**Cell division cycle associated 7 like (CDCA7L), Gallus gallus**

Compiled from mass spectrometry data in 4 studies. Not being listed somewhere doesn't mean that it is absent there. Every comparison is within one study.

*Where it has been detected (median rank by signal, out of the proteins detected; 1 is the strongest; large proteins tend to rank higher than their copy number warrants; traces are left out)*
• bursa of Fabricius (Gallus gallus with Reticuloendotheliosis virus)	#960 of 5600 (1 study)
• midbrain	#3100 of 5800 (1 study)
• DT40 cells	#4300 of 6100 (1 study)

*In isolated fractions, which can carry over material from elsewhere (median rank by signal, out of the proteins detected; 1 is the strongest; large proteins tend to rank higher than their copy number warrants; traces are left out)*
• DT40 cells, chromatin	#1200 of 4200 (1 study)